Title: Protein content of human MCF-10A non-cancerous breast epithelial cells [1-264 of 3173]

MCF-10A is a spontaneously immortalized, non-tumorigenic human breast epithelial cell line. It is widely used as a non-cancerous comparison for breast cancer cell lines. Whole cultured cells were lysed and their proteins measured by label-free mass spectrometry.

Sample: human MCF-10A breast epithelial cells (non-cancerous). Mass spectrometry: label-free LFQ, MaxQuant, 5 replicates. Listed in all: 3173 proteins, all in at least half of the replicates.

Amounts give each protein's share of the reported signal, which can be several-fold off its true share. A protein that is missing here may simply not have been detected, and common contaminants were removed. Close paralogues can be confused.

rank	gene	share (%)	detected_in
1	ACTG1	2.8	5/5
2	GAPDH	1.8	5/5
3	ACTC1/ACTA1/ACTG2/…	1.4	5/5
4	ANXA2/ANXA2P2	1.3	5/5
5	EEF1A1	1.1	5/5
6	LDHA	1	5/5
7	S100A6	0.99	5/5
8	H2AX/H2AC1	0.98	5/5
9	CSE1L	0.93	5/5
10	GSTP1	0.87	5/5
11	ENO1	0.85	5/5
12	H4C1	0.85	5/5
13	H2BC9/H2BC15/H2BC4/…	0.85	5/5
14	S100A11	0.84	5/5
15	PPIA	0.81	5/5
16	H3-3A/H3-4	0.77	5/5
17	ALDOA	0.71	5/5
18	S100A2	0.68	5/5
19	H2AC11/H2AC14/H2AJ/…	0.68	5/5
20	TUBA1C	0.65	5/5
21	PKM2	0.65	5/5
22	MIF	0.62	5/5
23	YWHAE	0.61	5/5
24	NPM1	0.57	5/5
25	KRT7	0.55	5/5
26	PGK1	0.53	5/5
27	HSPB1	0.52	5/5
28	ANXA1	0.52	5/5
29	TPI1	0.5	5/5
30	YWHAZ	0.5	5/5
31	S100A8	0.47	5/5
32	TUBB4B	0.47	5/5
33	S100A10	0.45	5/5
34	HSP90AB1	0.44	5/5
35	HSPA8	0.43	5/5
36	NDRG1	0.43	5/5
37	PFN1	0.41	5/5
38	CFL1	0.4	5/5
39	HSPA6/HSPA7	0.39	4/5
40	SFN	0.38	5/5
41	VIM	0.38	5/5
42	PRDX1	0.37	5/5
43	TUBB2A	0.34	5/5
44	HSP90B1	0.34	5/5
45	AHNAK	0.33	5/5
46	ATP5F1B	0.33	5/5
47	RPS27A	0.32	5/5
48	TUBB8/TUBB8B	0.32	5/5
49	SERPINB5	0.3	5/5
50	VDAC1	0.28	5/5
51	S100A9	0.28	5/5
52	LGALS1	0.28	5/5
53	TAGLN2	0.28	5/5
54	PGAM1	0.26	5/5
55	PLA2G4A	0.26	4/5
56	LDHB	0.26	5/5
57	HSPD1	0.25	5/5
58	S100A16	0.25	5/5
59	B4DVJ0	0.24	5/5
60	HSP90AA1	0.24	5/5
61	PREP	0.23	5/5
62	TXN	0.23	5/5
63	HNRNPA2B1	0.23	5/5
64	TUBB	0.22	5/5
65	HSPA1A/HSPA1B	0.22	5/5
66	CALM2/CALM3/CALM1	0.21	5/5
67	S100P	0.21	5/5
68	EEF2	0.21	5/5
69	ATP5F1A	0.21	5/5
70	HNRNPU	0.21	5/5
71	ACTN4	0.2	5/5
72	H1-2	0.2	5/5
73	FDPS	0.2	5/5
74	CTSD	0.2	5/5
75	NME2	0.2	5/5
76	TUBA1B	0.19	5/5
77	CLCC1	0.19	4/5
78	YWHAG	0.19	5/5
79	DKFZp686J1372	0.19	5/5
80	RPLP2	0.19	5/5
81	S100A14	0.18	5/5
82	EIF5A/EIF5AL1	0.18	5/5
83	CKMT1A	0.18	5/5
84	KRT8	0.18	5/5
85	VDAC2	0.17	5/5
86	HNRNPK	0.17	5/5
87	HSPA5	0.17	5/5
88	LMNA	0.17	5/5
89	RAN	0.16	5/5
90	ANXA5	0.16	5/5
91	FLNB	0.16	5/5
92	RPSA/RPSA2	0.16	5/5
93	MDH2	0.16	5/5
94	FABP5	0.16	5/5
95	SLC25A3	0.16	5/5
96	CALR	0.16	5/5
97	PRDX6	0.15	5/5
98	MT2A	0.15	5/5
99	TKT	0.15	5/5
100	P4HB	0.15	5/5
101	PLEC	0.15	5/5
102	HNRNPA1L3	0.15	5/5
103	ATP5MF	0.15	5/5
104	PRDX5	0.15	5/5
105	HSPA9	0.15	5/5
106	PYGB	0.15	5/5
107	EIF4A1	0.15	5/5
108	FSCN1	0.14	5/5
109	NCL	0.14	5/5
110	SLC25A6	0.14	5/5
111	KRT18	0.14	5/5
112	H2BC3/H2BC21/H2BC17/…	0.14	5/5
113	FASN	0.14	5/5
114	CLIC1	0.14	5/5
115	PPIB	0.14	5/5
116	SNU13	0.14	5/5
117	CANX	0.14	5/5
118	CD59	0.13	5/5
119	RPL23	0.13	5/5
120	YWHAQ	0.13	5/5
121	MYH9	0.13	5/5
122	RPL19	0.13	5/5
123	PKP2	0.13	5/5
124	RPS6	0.13	5/5
125	HSPE1	0.13	5/5
126	RPL8	0.13	5/5
127	B4DE59	0.13	5/5
128	RPS3A	0.13	5/5
129	RPL7	0.13	5/5
130	CALD1	0.12	5/5
131	PDIA3	0.12	5/5
132	HNRNPC	0.12	5/5
133	CAPG	0.12	5/5
134	RPL4	0.12	5/5
135	RPS8	0.12	5/5
136	ARF1/ARF3	0.12	5/5
137	CLTC	0.12	5/5
138	AHNAK2	0.12	5/5
139	RPL6	0.12	5/5
140	RPL13	0.12	5/5
141	PTMA	0.12	5/5
142	RAB10	0.12	5/5
143	HNRNPD	0.12	5/5
144	HADHA	0.12	5/5
145	RPS27	0.11	5/5
146	PPA1	0.11	5/5
147	CA2	0.11	5/5
148	RPLP1	0.11	5/5
149	RPL35	0.11	5/5
150	RPS7	0.11	5/5
151	EZR	0.11	5/5
152	RPL22	0.11	5/5
153	ARHGDIA	0.11	5/5
154	CAP1	0.11	5/5
155	RPL11	0.11	5/5
156	RPL31	0.11	5/5
157	HMGB1/HMGB1P1	0.11	5/5
158	RPL30	0.11	5/5
159	YWHAB	0.11	5/5
160	PEBP1	0.11	5/5
161	PTGES3	0.11	5/5
162	RPL15	0.11	5/5
163	RPL12	0.11	5/5
164	PRDX2	0.11	5/5
165	MSN	0.11	5/5
166	ANPEP	0.11	5/5
167	C1QBP	0.1	5/5
168	RPS26/RPS26P11	0.1	5/5
169	RPS4X	0.1	5/5
170	RPS19	0.1	5/5
171	HNRNPAB	0.1	5/5
172	RPS25	0.1	5/5
173	RPL7A	0.1	5/5
174	RAB6A	0.099	5/5
175	RPLP0	0.099	5/5
176	GLUD1	0.098	5/5
177	EEF1G	0.098	5/5
178	MYL6	0.098	5/5
179	UBA1	0.097	5/5
180	RPS2	0.096	5/5
181	JUP	0.096	5/5
182	LGALS3	0.096	5/5
183	RPL23A	0.096	5/5
184	HNRNPH1	0.096	5/5
185	RPL10	0.095	5/5
186	ALDOC	0.095	5/5
187	ACTR2	0.095	5/5
188	PLIN3	0.095	5/5
189	MUC1	0.095	5/5
190	RPL29	0.095	5/5
191	RPL3	0.095	5/5
192	BSG	0.094	5/5
193	RPS18	0.094	5/5
194	HINT1	0.093	5/5
195	PRDX3	0.093	5/5
196	RPL24	0.093	5/5
197	RACK1	0.093	5/5
198	SET	0.093	5/5
199	VCP	0.092	5/5
200	PCBP1	0.092	5/5
201	FLNA	0.092	5/5
202	RPS12	0.091	5/5
203	ACTN1	0.091	5/5
204	RTN4	0.091	5/5
205	IQGAP1	0.091	5/5
206	RPL27	0.091	5/5
207	RPL18	0.091	5/5
208	RPS15	0.091	5/5
209	FKBP1A	0.091	5/5
210	RHOA	0.09	5/5
211	FAM98B	0.09	5/5
212	CRABP2	0.089	5/5
213	RNH1	0.089	5/5
214	AHSA1	0.089	5/5
215	DSP	0.089	5/5
216	ORC2	0.088	3/5
217	RPS14	0.088	5/5
218	RPL21	0.088	5/5
219	RPS10	0.087	5/5
220	RPL26	0.085	5/5
221	LXN	0.085	5/5
222	ACTR3	0.084	5/5
223	CAPNS1	0.084	5/5
224	TP53I3	0.084	5/5
225	MDH1	0.084	5/5
226	PSAP	0.083	5/5
227	EEF1D	0.083	5/5
228	GOT2	0.083	5/5
229	KIF5B	0.083	5/5
230	RPS9	0.083	5/5
231	RPS28	0.083	5/5
232	RPS20	0.083	5/5
233	CS	0.083	5/5
234	HNRNPA3	0.083	5/5
235	RPL28	0.082	5/5
236	RPS5	0.082	5/5
237	RPL34	0.082	5/5
238	H1-5	0.082	5/5
239	PARK7	0.081	5/5
240	TUBB6	0.081	5/5
241	RPL27A	0.08	5/5
242	MYL12B/MYL12A	0.079	5/5
243	HNRNPL	0.079	5/5
244	NIBAN2	0.079	5/5
245	TPT1	0.079	5/5
246	SERBP1	0.079	5/5
247	RPS3	0.078	5/5
248	H2AZ2/H2AZ1	0.078	5/5
249	RPL17	0.078	5/5
250	EEF1B2	0.078	5/5
251	PTBP1	0.078	5/5
252	NME1	0.077	5/5
253	CCT3	0.077	5/5
254	PPL	0.076	5/5
255	ANXA3	0.076	5/5
256	RPL36	0.076	5/5
257	RPL10A	0.076	5/5
258	GDI2	0.075	5/5
259	PDIA6	0.074	5/5
260	HNRNPM	0.074	5/5
261	BCAP31	0.074	5/5
262	RHOG	0.073	5/5
263	PTGES	0.073	5/5
264	Q2I377	0.073	5/5

The most abundant proteins are cytoskeletal actins and tubulins, glycolytic enzymes such as GAPDH, LDHA, enolase and aldolase, histones, and several annexins and S100 calcium-binding proteins. Epithelial markers, including keratin 7, 14-3-3 sigma (SFN) and serpin B5 (maspin), rank high, consistent with a basal-like epithelial line. Vimentin is also detected at substantial levels.